Rattus norvegicus IMP U3 small nucleolar ribonucleoprotein 3 (Imp3)

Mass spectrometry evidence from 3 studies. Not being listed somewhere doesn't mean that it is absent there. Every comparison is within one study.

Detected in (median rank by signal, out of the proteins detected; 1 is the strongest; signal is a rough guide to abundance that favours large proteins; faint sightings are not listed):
heart primordium; no. 2700 of 7200 (1 study)
primitive heart tube; no. 3300 of 7100 (1 study)
INS-1 cells; no. 2900 of 5000 (1 study)

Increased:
neonatal rat ventricular myocytes in culture; Tbx18 transduction vs GFP transduction: 1.5× (n=5)